SH3D19 (SH3 domain-containing protein 19) in Homo sapiens

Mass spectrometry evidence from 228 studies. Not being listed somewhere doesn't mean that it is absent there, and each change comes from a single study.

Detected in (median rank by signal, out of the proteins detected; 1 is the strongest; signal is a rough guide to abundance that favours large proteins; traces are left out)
- mesenchymal stem cells | #830 of 6900 (2 studies, 680 to 970)
- synovial fibroblasts | #920 of 4100 (2 studies, 340 to 1500)
- dermal interstitial fluid | #520 of 900 (1 study)
- HFFF-TERT fibroblasts (Homo sapiens with human cytomegalovirus) | #1500 of 7300 (1 study)
- brown adipocytes | #1100 of 3100 (1 study)
- D283 Med cells | #1900 of 9600 (1 study)
- dermal microvascular endothelial cells | #1800 of 6500 (1 study)
- bone marrow mesenchymal stem cells | #2100 of 7100 (1 study)
- articular chondrocytes | #2200 of 7200 (1 study)
- cancer-associated fibroblasts | #2000 of 6400 (1 study)
- SGBS preadipocytes | #1300 of 2600 (1 study)
- skin fibroblasts | #1600 of 3800 (3 studies, 1400 to 2900)
- colon cancer cells | #2000 of 6100 (1 study)
- LS1034 cells | #2300 of 7900 (1 study)
- cultured adipocytes | #2100 of 6000 (1 study)
- choroid plexus organoids | #2100 of 6300 (1 study)
- 1BR3-hTERT cells | #2300 of 7400 (1 study)
- colorectal cancer organoids | #2200 of 6200 (1 study)
- osteoblasts | #2300 of 7100 (1 study)
- cardiac endothelial cells | #2500 of 8400 (1 study)
- GP2d cells | #2300 of 6700 (1 study)
- endothelial colony forming cells | #2600 of 8300 (1 study)
- synovial membrane | #2400 of 7000 (1 study)
- heart left ventricle | #2300 of 6800 (2 studies, 2100 to 2600)
- glioblastoma cells | #2400 of 6900 (2 studies, 450 to 4300)
- breast tumor | #2200 of 5700 (2 studies, 940 to 3400)
- kidney endothelial cells | #2800 of 8500 (1 study)
- mesangial cells | #2600 of 6800 (1 study)
- cartilage chondrocytes | #1700 of 3100 (1 study)
- DKFZ-BT40 cells | #2400 of 5600 (1 study)
- skin | #2300 of 5200 (1 study)
- HPNE cells | #2200 of 4900 (1 study)
- pancreatic tumor | #2800 of 8200 (2 studies, 2600 to 3000)
- lung endothelial cells | #3000 of 8500 (1 study)
- aortic endothelial cells | #3000 of 8600 (1 study)
- pancreatic stroma | #2400 of 5300 (1 study)
- blood outgrowth endothelial cells | #3000 of 8300 (1 study)
- dermal fibroblasts | #2500 of 5700 (6 studies, 1700 to 3100)
- brain | #2300 of 5100 (1 study)
- meibomian gland carcinoma cells | #2000 of 3800 (1 study)
- subcutaneous adipose tissue | #2300 of 4800 (2 studies, 2000 to 2600)
- coronary artery smooth muscle cells | #2000 of 3600 (2 studies, 1900 to 2100)
- liver endothelial cells | #3100 of 8400 (1 study)
- HFFF2 cells | #2800 of 6700 (1 study)
- foreskin fibroblasts | #3000 of 7200 (1 study)
- soleus muscle | #2700 of 5800 (1 study)
- aortic valve | #2200 of 3800 (1 study)
- lung | #3000 of 7300 (4 studies, 2000 to 5500)
- fibroblastic foci | #1900 of 2700 (1 study)
- brain endothelial cells | #3400 of 8500 (1 study)
- fibroblasts (Homo sapiens with Murine respirovirus) | #3100 of 7300 (1 study)
- urothelial cells | #3200 of 7500 (1 study)
- BT-549 cells | #2900 of 6100 (2 studies, 2900 to 3000)
- A-498 cells | #3200 of 7400 (1 study)
- BT-20 cells | #3400 of 8100 (1 study)
- gingival fibroblasts (Homo sapiens with Human alphaherpesvirus 1) | #2800 of 5200 (1 study)
- brain microvascular endothelial cells | #3100 of 6500 (2 studies, 2500 to 3700)
- bone marrow mesenchymal stromal cells | #2700 of 4800 (2 studies, 2400 to 2900)
- urothelial cells (Homo sapiens with BK polyomavirus) | #3300 of 7500 (1 study)
- HPAF-II cells | #2700 of 4900 (1 study)
- lung tumor | #2800 of 5300 (2 studies, 830 to 4900)
- skeletal muscle myotubes | #2300 of 3600 (1 study)
- valve interstitial cells | #3400 of 7600 (1 study)
- dermal lymphatic endothelial cells | #2700 of 4600 (1 study)
- aortic smooth muscle cells | #2800 of 5300 (1 study)
- dental pulp stem cells | #2600 of 4400 (1 study)
- HUVEC | #3500 of 7500 (4 studies, 3200 to 4500)
- HFFF-TERT fibroblasts (Homo sapiens with Human betaherpesvirus 5) | #3400 of 7000 (2 studies, 2500 to 4400)
- HPAC cells | #3200 of 6100 (1 study)
- fibroblasts | #3500 of 7000 (2 studies, 3200 to 3800)
- HFFF-TERT fibroblasts | #3400 of 6900 (2 studies, 3100 to 3800)
- thoracic aorta | #3500 of 6800 (1 study)
- U-87 MG cells | #3700 of 7900 (2 studies, 3200 to 4300)
- giant cell tumor of bone cells | #3500 of 7000 (1 study)
- liver spheroids | #3300 of 5900 (1 study)
- osteosarcoma cells | #3600 of 7100 (1 study)
- Capan-2 cells | #3000 of 4900 (1 study)
- NT2-D1 cells | #3000 of 4800 (1 study)
- iPSC-derived myoblasts | #3300 of 5700 (1 study)
- HFFF-TERT fibroblasts (Homo sapiens with Vaccinia virus) | #3600 of 6900 (2 studies, 3200 to 4000)
- RKO cells | #3800 of 7400 (1 study)
- exocrine pancreas parenchyma | #3400 of 5900 (1 study)
- cerebral organoids | #3500 of 6100 (1 study)
- DKFZ-BT66 cells | #3400 of 5700 (1 study)
- HaCaT cells | #4100 of 8400 (3 studies, 4100 to 6700)
- LS180 cells | #4700 of 11000 (1 study)
- iPSC-derived neurons | #3700 of 6600 (1 study)
- A549 cells | #4000 of 7700 (10 studies, middle half 3800 to 4600)
- breast | #3200 of 5000 (2 studies, 1600 to 4800)
- colon organoids | #4000 of 7500 (1 study)
- liver sinusoidal endothelial cells | #3800 of 6800 (1 study)
- bronchial epithelial cells | #3400 of 5500 (1 study)
- T47D cells | #3200 of 4800 (1 study)
- hepatic stellate cells | #3700 of 6400 (1 study)
- Hs 578T cells | #3500 of 5500 (1 study)
- renal proximal tubular epithelial cells | #4100 of 7500 (1 study)
- SW620 cells | #4100 of 7300 (2 studies, 3000 to 5100)
- esophagus | #3700 of 6000 (1 study)
- HT-1080 cells | #4400 of 8500 (2 studies, 4300 to 4500)
- HaCaT cells (Homo sapiens with Human alphaherpesvirus 1) | #3900 of 6600 (1 study)
- EBC-1 cells | #4000 of 7100 (1 study)
- adrenal gland | #4000 of 6900 (2 studies, 3900 to 4100)
- renal proximal tubular epithelial cells (Homo sapiens with BK polyomavirus) | #4200 of 7500 (1 study)
- luminal progenitor cells | #3700 of 5800 (1 study)
- iPSC-derived astrocytes | #4100 of 6900 (2 studies, 3900 to 4200)
- colon goblet cells | #4000 of 6800 (1 study)
- umbilical vein endothelial cells | #3600 of 5500 (2 studies, 3300 to 4000)
- PANC-1 cells | #4500 of 8200 (2 studies, 2900 to 6000)
- SaOS-2 cells | #4100 of 7000 (1 study)
- A549-ACE2 cells (Homo sapiens with Severe acute respiratory syndrome coronavirus 2) | #3900 of 6300 (1 study)
- HEK293 cells | #4600 of 8400 (6 studies, 2700 to 6000)
- PC-3 cells | #4300 of 7500 (4 studies, 4000 to 4600)
- bronchial epithelial cells (Homo sapiens with Severe acute respiratory syndrome coronavirus 2) | #3600 of 5400 (1 study)
- skeletal muscle | #3500 of 5100 (1 study)
- TIG-3 cells | #4100 of 6700 (1 study)
- bronchial epithelial cells (Homo sapiens with Severe acute respiratory syndrome-related coronavirus) | #3700 of 5400 (1 study)
- MDA-MB-231 cells | #4200 of 7000 (6 studies, 3700 to 5500)
- LM2 cells | #4300 of 7400 (1 study)
- HFFF2 cells (Homo sapiens with Human betaherpesvirus 5) | #4200 of 6800 (1 study)
- K029A cells | #4000 of 6300 (1 study)
- A549-ACE2 cells | #4000 of 6300 (1 study)
- LX-2 cells | #4300 of 7300 (2 studies, 4200 to 4500)
- LNCaP cells | #4800 of 8800 (1 study)
- induced pluripotent stem cells | #4500 of 7900 (10 studies, middle half 3900 to 5000)
- embryonic stem cells | #4900 of 9300 (2 studies, 3700 to 6100)
- jejunal enterocytes | #4000 of 6200 (1 study)
- Huh7 cells | #5100 of 9800 (3 studies, 5000 to 6000)
- glioma stem cells | #4800 of 8500 (2 studies, 4700 to 4900)
- A549 cells (Homo sapiens with Influenza A virus) | #4900 of 8800 (2 studies, 4100 to 5700)
- SK-MEL-2 cells | #4300 of 6600 (1 study)
- prefrontal cortex | #4900 of 8500 (1 study)
- embryoid bodies | #4500 of 7200 (1 study)
- VL-17A cells | #4100 of 6100 (1 study)
- KM12SM cells | #4300 of 6700 (1 study)
- MCF10A cells | #4600 of 7400 (3 studies, 4100 to 5800)
- 1321N1 cells | #5500 of 11000 (1 study)
- metastatic pancreatic ductal adenocarcinoma tumor | #4400 of 7000 (1 study)
- MD55A3 cells | #4700 of 7700 (1 study)
- head and neck squamous cell carcinoma tumor | #5200 of 9200 (1 study)
- kidney tubular epithelial cells | #5200 of 9200 (1 study)
- Hep3B2.1-7 cells | #4400 of 6600 (1 study)
- SH-SY5Y cells | #5300 of 9400 (4 studies, 2200 to 6000)
- ARPE-19 cells | #5000 of 8300 (1 study)
- fibroblasts (Homo sapiens with human cytomegalovirus) | #4500 of 6600 (1 study)
- medulloblastoma | #4700 of 7200 (1 study)
- 293T cells | #4800 of 7600 (1 study)
- MCF7 cells | #5000 of 8300 (1 study)
- intestinal organoid monolayers (Homo sapiens with microbial community) | #4400 of 6300 (1 study)
- placenta barrier model | #4700 of 7200 (1 study)
- HT-29 cells | #5400 of 9400 (2 studies, 5200 to 5600)
- MDA-MB-468 cells | #5800 of 11000 (1 study)
- colorectal tumor | #5600 of 10000 (1 study)
- 293T cells (Homo sapiens with Severe acute respiratory syndrome coronavirus 2) | #4900 of 7600 (1 study)
- 22Rv1 cells | #4800 of 7300 (1 study)
- iPSC-derived astrocytes (Homo sapiens with JC polyomavirus) | #4900 of 7600 (1 study)
- BT-474 cells | #4800 of 7300 (2 studies, 2900 to 6800)
- HepG2 cells | #5200 of 8300 (4 studies, 3600 to 5600)
- fibroblasts (Homo sapiens with Human betaherpesvirus 5) | #4700 of 6900 (1 study)
- Huh7 cells (Homo sapiens with Severe acute respiratory syndrome coronavirus 2) | #5000 of 7600 (1 study)
- SUM159PT cells | #4900 of 7200 (1 study)
- DLD-1 cells | #5500 of 9300 (2 studies, 5100 to 6000)
- trophectoderm-like cells | #5400 of 8600 (1 study)
- hTERT RPE-1 cells | #5200 of 7800 (2 studies, 4700 to 5700)
- ovarian tumor | #5300 of 8100 (2 studies, 4700 to 5900)
- iPSC-derived cardiomyocytes | #5600 of 8800 (2 studies, 4100 to 7000)
- U2OS cells | #5300 of 7800 (4 studies, 5000 to 6200)
- SW480 cells | #5400 of 8000 (2 studies, 4400 to 6400)
- HAP1 cells | #5800 of 9000 (2 studies, 5700 to 5900)
- HCT116 cells | #6400 of 11000 (1 study)
- HEK293T cells | #5800 of 8500 (5 studies, 2700 to 6200)
- lentoid bodies | #5900 of 8700 (1 study)
- HEK293 Flp-In cells | #5800 of 8400 (1 study)
- SNU-C5 cells (Homo sapiens with Escherichia coli) | #6200 of 9100 (1 study)
- SK-MEL-28 cells | #6800 of 11000 (1 study)

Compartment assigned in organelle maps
- nucleus | U2OS cells, Flp-In 293 cells, CFBE41o- cells

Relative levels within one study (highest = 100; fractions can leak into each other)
- autonomic ganglia cancer cell lines 100, biliary tract cancer cell lines 83, large intestine cancer cell lines 64, pleura cancer cell lines 58, down to haematopoietic and lymphoid cancer cell lines 11
- HCC1937 cells 100, HCC1954 cells 79, BT-549 cells 73, SK-BR-3 cells 72, down to MCF7 cells 46
- BT-20 cells 100, CAL-51 cells 62, HCC38 cells 60, MDA-MB-157 cells 59, down to MCF7 cells 40
- HCC1937 cells 100, MDA-MB-468 cells 88, BT-549 cells 85, MDA-MB-231 cells 75, down to MDA-MB-453 cells 44
- foreskin fibroblasts 100, induced pluripotent stem cells 54, embryoid bodies 44
- adipocytes 100, white adipose tissue 86, stromal vascular fraction 47
- HPAC cells 100, PANC-1 cells 34, Panc 10.05 cells 16, AsPC-1 cells 15, down to SW1990 cells 3

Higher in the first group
- osteogenic induction for 14 days vs growth medium (day 0), mock control cells [human ASC/TERT1 adipose-derived mesenchymal stem cells carrying an empty vector]: 1.6× (n=3)
- SARS-CoV-2 infection (24 h) vs mock [human Calu-3 cells]: 1.4× (n=3)
- replicative senescent vs proliferative [NP-40-soluble fraction of human IMR90 lung fibroblasts]: 1.7× (n=4)
- DMAG-17 (3 days) vs untreated [proliferative early-passage human IMR90 lung fibroblasts]: 1.5× (n=3)
- serum starvation (0.01% FBS, 1 day) vs complete medium [proliferative early-passage human IMR90 lung fibroblasts]: 1.8× (n=3)
- passage 0 vs day 17 of differentiation [human induced pluripotent stem cells differentiated into keratinocytes in culture]: 1.6× (n=5)
- 10 nM R1881 vs ethanol vehicle [human LNCaP cells grown in charcoal-stripped serum medium]: 2× (n=3)
- palbociclib (7 days) vs DMSO, in serum-containing medium [human MDA-MB-231 breast cancer cells]: 1.3× (n=2)
- doxycycline-induced CDS2 knockout vs DMSO vehicle [human OMM2.5 uveal melanoma cells expressing Cas9 with a doxycycline-inducible CDS2 sgRNA]: 1.5× (n=3)
- PC3 prostate cancer cells vs benign RWPE-1 cells, both in MEM [human PC3 prostate cancer cells vs human RWPE-1 benign prostate epithelial cells]: 2.4× (n=3)
- 48 h after enzymatic dissociation vs undissociated monolayer [human induced pluripotent stem cell-derived retinal pigment epithelium monolayers]: 1.5× (n=3)
- differentiation for 10 days vs undifferentiated, wild type [human SH-SY5Y neuroblastoma cells]: 1.7× (n=3)
- SW620 vs SW480 cells [human SW620 colorectal adenocarcinoma cells vs human SW480 colorectal adenocarcinoma cells]: 1.4× (n=3)

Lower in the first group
- adrenocortical tumour vs normal adrenal tissue [adrenal gland tissue from children]: 3× (n=32)
- triple-negative breast tumor vs matched adjacent non-tumor tissue [surgically resected breast tissue from patients with triple-negative breast cancer]: 2.4× (n=9)
- cortical organoids (IDMA medium) vs undifferentiated iPSCs [10-week cortical organoids differentiated from human induced pluripotent stem cells vs human induced pluripotent stem cells (UCLiOO017-A-1 line)]: quantified only in iPSC (n=3)
- rosiglitazone vs solvent control [adipocytes differentiated in culture from stromal vascular fraction cells of human subcutaneous adipose tissue]: 1.7× (n=7)
- embryoid body differentiation vs undifferentiated stem cells [embryoid bodies differentiated from human HS980 embryonic stem cells vs human HS980 embryonic stem cells]: 1.4× (n=3)
- 5 µM FRB56 vs untreated [patient-derived GNS166 glioma stem cells cultured as adherent neural stem cell cultures]: 1.5× (n=4)
- MLN4924 vs DMSO in complete medium [human HEK293T cells]: 1.6× (n=4)
- MLN4924 vs DMSO in cysteine-free medium [human HEK293T cells]: 1.6× (n=4)
- HCMV infection (72 h) vs mock, in ZAP knockout cells [human HFF-1 foreskin fibroblasts]: 1.6× (n=4)
- Ngn2-induced neurons (18 days) vs hiPSCs [human hiPSC-derived Ngn2-induced neurons vs human hiPSCs]: 37× (n=2)
- day 1 vs day 0 of neuronal differentiation [H9 human embryonic stem cells differentiating into induced neurons by NGN2 induction]: 1.8× (n=2)
- day 2 vs day 0 of neuronal differentiation [H9 human embryonic stem cells differentiating into induced neurons by NGN2 induction]: 2.4× (n=2)
- day 4 vs day 0 of neuronal differentiation [H9 human embryonic stem cells differentiating into induced neurons by NGN2 induction]: 3.4× (n=2)
- day 6 vs day 0 of neuronal differentiation [H9 human embryonic stem cells differentiating into induced neurons by NGN2 induction]: 4.3× (n=2); this study has 3 more such comparisons
- day 7 of neuronal induction vs undifferentiated iPSCs [human iPSC-derived cells carrying doxycycline-inducible NGN2, cultured feeder-free]: 2.7× (n=3)
- day 14 of neuronal induction vs undifferentiated iPSCs [human iPSC-derived cells carrying doxycycline-inducible NGN2, cultured feeder-free]: 2.3× (n=3)
- iPSC 201B7 vs parental dermal fibroblasts [human induced pluripotent stem cells 201B7 vs human dermal fibroblasts HDF1388 in culture]: 3.1× (n=3)
- day 3 of neuronal differentiation vs undifferentiated iPSCs [human KOLF2.1J iPSCs differentiated into neurons in culture]: 4.8× (n=5)
- day 28 of neuronal differentiation vs undifferentiated iPSCs [human KOLF2.1J iPSCs differentiated into neurons in culture]: 2.2× (n=5)
- day 1 vs day 0 of doxycycline-induced NGN3 differentiation [human NGN3-inducible iPSC-derived neurons (NGN3m line) differentiated in culture]: quantified only in Day 0 (n=3)
- day 3 vs day 0 of doxycycline-induced NGN3 differentiation [human NGN3-inducible iPSC-derived neurons (NGN3m line) differentiated in culture]: quantified only in Day 0 (n=3)
- day 5 vs day 0 of doxycycline-induced NGN3 differentiation [human NGN3-inducible iPSC-derived neurons (NGN3m line) differentiated in culture]: quantified only in Day 0 (n=3)
- day 7 of differentiation vs day 0 iPSCs [human Ff-I01 iPSCs differentiated into hepatocyte-like cells in 2D culture]: 1.7× (n=3)
- lung tumor vs normal tumor-adjacent tissue [lung tissue of non-small cell lung cancer patients]: 1.7× (n=25)
- 500 nM brequinar (7 days) vs DMSO [human PaTu-8902 pancreatic cancer cells]: 1.5× (n=3)
- JNJ-64619178 plus indisulam (96 h) vs DMSO [human PSN1 pancreatic cancer cells]: 1.5× (n=8)
- day 18 vs day 0 of neuronal induction, 3D culture [human ReNcell neural stem cells differentiated into neurons]: 1.5× (n=2)
- rosiglitazone vs DMSO (8 days) [in vitro differentiated human SGBS adipocytes]: 1.6× (n=3)

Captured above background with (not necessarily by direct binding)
- miniTurbo-NEDD4-1 proximity labeling vs miniTurbo alone [streptavidin pull-downs of biotinylated proteins from human T-REx Flp-In HEK293 cells expressing Flag-miniTurbo]: quantified only in NEDD4-1 bait (n=2)
- HA-miniTurboID-DPP9 S730A pull-down vs cells without bait, both with thapsigargin [streptavidin pull-downs of biotinylated proteins from human HEK293 DPP9 knockout Flp-In T-REx cells]: quantified only in mTB-DPP9 S730A bait (n=2)
- PSMA4-BirA* pull-down vs BirA* alone [streptavidin pull-downs from human HEK293T (Flp-In T-REx 293) cells with tetracycline-induced expression of the biotin ligase BirA*, grown with biotin]: 3.3× (n=4)
- PSMC2-BirA* pull-down vs BirA* alone [streptavidin pull-downs from human HEK293T (Flp-In T-REx 293) cells with tetracycline-induced expression of the biotin ligase BirA*, grown with biotin]: 5.8× (n=4)
- TRMT112-BirA* pull-down vs BirA* alone [BioID streptavidin pull-downs from human HEK293T cells]: 3.8× (n=5)
- TRMT112-BirA* pull-down vs eGFP-BirA* [BioID streptavidin pull-downs from human HEK293T cells]: 2.5× (n=5)
- BioID1-LRRK2 pull-down vs BioID1 tag alone [BioID1 streptavidin pull-downs from human HEK293T cells]: 4.4× (n=8)
- BioID2-LRRK2 pull-down vs BioID2 tag alone [BioID2 streptavidin pull-downs from human HEK293T cells]: 13× (n=9)
- anti-Migfilin pull-down vs control IgG pull-down [anti-Migfilin or control IgG immunoprecipitates from human KP4 pancreatic cancer cells]: quantified only in Migfilin IP (n=3)

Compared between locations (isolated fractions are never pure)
- primary adipocytes vs stromal vascular fraction [Homo sapiens]: 2.1× higher (n=7)
- cancer-associated fibroblasts vs cancer cell lines [Homo sapiens]: 4.9× higher (n=3)
- fibroblasts vs iPSCs [Homo sapiens]: 1.8× higher (n=3)
- foreskin fibroblasts vs H9 embryonic stem cells [Homo sapiens]: 1.3× higher (n=3)
- hepatic stellate cells vs hepatocytes [Homo sapiens]: 5.8× higher (n=3)
- fibroblast-like synoviocytes vs mesenchymal stromal cells [Homo sapiens]: 3.6× higher (n=5)
- whole adipose tissue vs stromal vascular fraction [Homo sapiens]: 1.9× higher (n=7)

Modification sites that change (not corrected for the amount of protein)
- S150 phosphorylation (Q5HYK7): 10% serum (10 min) vs untreated [human BT-474 cells]: 2.7× lower (n=4)
- S150 phosphorylation (Q5HYK7): 2 µM rosiglitazone vs solvent control [differentiated human SGBS adipocytes at day 12]: 3.2× lower (n=4)
- S150 phosphorylation (Q5HYK7): differentiated adipocytes (solvent) vs preadipocytes [differentiated human SGBS adipocytes at day 12 vs human SGBS preadipocytes]: 24× higher (n=4)
- S151 phosphorylation (Q5HYK7): 10% serum (10 min) vs untreated [human ML-1 cells]: 5.6× lower (n=4)
- S275 phosphorylation (Q5HYK7): 10% serum (10 min) vs untreated [human BT-474 cells]: 2.8× higher (n=4)
- S275 phosphorylation (Q5HYK7): 10% serum (10 min) vs untreated [human DLD-1 cells]: 6× higher (n=4)
- S275 phosphorylation (Q5HYK7): MRTX1257 (24 h) vs DMSO [human NCI-H358 lung cancer cells]: 1.8× lower (n=4)
- S275 phosphorylation (Q5HYK7): MRTX1257 (72 h) vs DMSO [human NCI-H358 lung cancer cells]: 1.3× lower (n=4)
- S275 phosphorylation (Q5HYK7): 10% serum (10 min) vs untreated [human HaCaT cells]: 5× higher (n=4)
- S275 phosphorylation (Q5HYK7): 10% serum (10 min) vs untreated [human HepG2 cells]: 2.6× higher (n=4)
- S275 phosphorylation (Q5HYK7): 10% serum (10 min) vs untreated [human ML-1 cells]: 3× higher (n=4)
- S275 phosphorylation (Q5HYK7): 2 µM rosiglitazone vs solvent control [differentiated human SGBS adipocytes at day 12]: 3.8× lower (n=4)
- S275 phosphorylation (Q5HYK7): differentiated adipocytes (solvent) vs preadipocytes [differentiated human SGBS adipocytes at day 12 vs human SGBS preadipocytes]: 3.9× higher (n=4)
- S275 phosphorylation (Q5HYK7): trametinib (1 µM, 2 h) vs DMSO [human WM239a melanoma cells stably expressing BRAF V600E]: 3.4× lower (n=4)
- S297 phosphorylation (Q5HYK7): 10% serum (10 min) vs untreated [human cardiac myocytes (HCM) in culture]: 6× higher (n=4)
- S369 phosphorylation (Q5HYK7): vvDD-IL2 vaccinia virus infection vs mock [human PANC-1 pancreatic carcinoma cells]: 1.3× lower (n=4)
- S369 phosphorylation (Q5HYK7): DYRK1B-SFB overexpression (doxycycline, 36 h) vs DYRK1B control line [human RPE1 epithelial cells]: 1.5× higher (n=2)
- S369 phosphorylation (Q5HYK7): 2 µM rosiglitazone vs solvent control [differentiated human SGBS adipocytes at day 12]: 2.8× lower (n=4)
- S369 phosphorylation (Q5HYK7): differentiated adipocytes (solvent) vs preadipocytes [differentiated human SGBS adipocytes at day 12 vs human SGBS preadipocytes]: 20× higher (n=4)
- S65 phosphorylation (Q5HYK7): 10% serum (10 min) vs untreated [human cardiac myocytes (HCM) in culture]: 1.7× higher (n=4)
- S65 phosphorylation (Q5HYK7): 10% serum (10 min) vs untreated [human HaCaT cells]: 2.5× lower (n=4)
- S65 phosphorylation (Q5HYK7): vvDD-IL2 vaccinia virus infection vs mock [human PANC-1 pancreatic carcinoma cells]: 1.6× lower (n=4)
- S65 phosphorylation (Q5HYK7): 2 µM rosiglitazone vs solvent control [differentiated human SGBS adipocytes at day 12]: 1.5× lower (n=4)
- S762 phosphorylation (Q5HYK7): differentiated adipocytes (solvent) vs preadipocytes [differentiated human SGBS adipocytes at day 12 vs human SGBS preadipocytes]: quantified only in solvent (n=4)